LOC100352491 (C1q domain-containing protein), Oryctolagus cuniculus [G1TZA1]

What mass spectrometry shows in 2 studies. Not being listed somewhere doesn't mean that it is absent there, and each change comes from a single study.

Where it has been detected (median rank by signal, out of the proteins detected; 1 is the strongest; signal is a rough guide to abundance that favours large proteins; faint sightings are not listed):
  heart left ventricle — rank 1700 of 4300 (1 study)

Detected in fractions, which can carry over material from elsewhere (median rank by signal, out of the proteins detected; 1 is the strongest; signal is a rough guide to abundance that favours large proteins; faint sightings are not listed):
  blood serum, depleted of abundant proteins (Oryctolagus cuniculus with Schistosoma japonicum) — rank 70 of 280 (1 study)
  blood serum, depleted of abundant proteins — rank 75 of 310 (1 study)

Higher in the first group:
  6 weeks after Schistosoma japonicum infection vs before infection — serum of New Zealand rabbits depleted of albumin and IgG — 3x (n=3, technical repeats)